Title: TG 22:6_38:8

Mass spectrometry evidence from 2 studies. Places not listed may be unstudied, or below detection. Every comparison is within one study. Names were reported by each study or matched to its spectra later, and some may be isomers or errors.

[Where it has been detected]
liver (Mus musculus)  1 study
liver tumor (Mus musculus)  1 study

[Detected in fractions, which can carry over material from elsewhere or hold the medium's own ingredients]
SH-SY5Y cells, endolysosomes (Homo sapiens)  1 study

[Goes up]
high fat diet vs control diet, both PBS injected, in liver of adult male C57BL/6N mice: 5.6x (n=4)